**Alanyl-tRNA editing protein Aarsd1 (AARSD1), Sus scrofa [A0A287BF30]**

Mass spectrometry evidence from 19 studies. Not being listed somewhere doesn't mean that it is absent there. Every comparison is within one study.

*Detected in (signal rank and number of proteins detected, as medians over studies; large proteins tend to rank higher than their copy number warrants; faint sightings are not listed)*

- liver | #990 of 5600 (1 study)
- small intestine submucosa | #580 of 1300 (1 study)
- pancreas | #1300 of 6500 (2 studies, 1200 to 1400)
- pituitary gland | #1500 of 6400 (1 study)
- heart left ventricle | #1100 of 3500 (1 study)
- endometrium | #1400 of 5100 (1 study)
- skeletal muscle | #1300 of 3000 (1 study)
- anterior pituitary cells | #2100 of 6400 (1 study)
- longissimus dorsi muscle | #1800 of 5100 (1 study)
- distal colon | #1500 of 3200 (1 study)
- cerebral cortex | #1800 of 4600 (1 study)
- pancreatic ductal organoids | #2700 of 8300 (1 study)
- kidney | #1800 of 3300 (1 study)
- caudate nucleus | #2300 of 5100 (1 study)
- airway leukocytes | #1600 of 2400 (1 study)
- heart | #1600 of 2400 (1 study)
- duodenum | #2000 of 3500 (1 study)
- lung | #2500 of 4600 (1 study)
- lung | #3500 of 6100 (1 study)

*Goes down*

- backfat of Ningxiang barrow pigs; 240 days vs 60 days of age: 1.4-fold (n=3)
- skeletal muscle (tibialis cranialis) of 3.5-month-old pigs; Duchenne muscular dystrophy model (DMD exon 52 deletion) vs wild type: 1.6-fold (n=3)